== Arabidopsis thaliana PEN6 Seco-amyrin synthase ==

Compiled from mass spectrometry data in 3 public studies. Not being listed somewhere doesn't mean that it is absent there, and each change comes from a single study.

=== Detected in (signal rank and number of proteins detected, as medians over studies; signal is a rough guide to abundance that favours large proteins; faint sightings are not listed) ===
  seed	no. 1100 of 7800 (1 study)
  dry seed	no. 1800 of 2800 (1 study)

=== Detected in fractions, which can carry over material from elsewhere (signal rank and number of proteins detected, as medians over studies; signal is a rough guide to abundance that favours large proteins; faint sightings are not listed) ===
  seed, monosomes	no. 1300 of 6300 (1 study)
  seed, polysomes	no. 1300 of 5300 (1 study)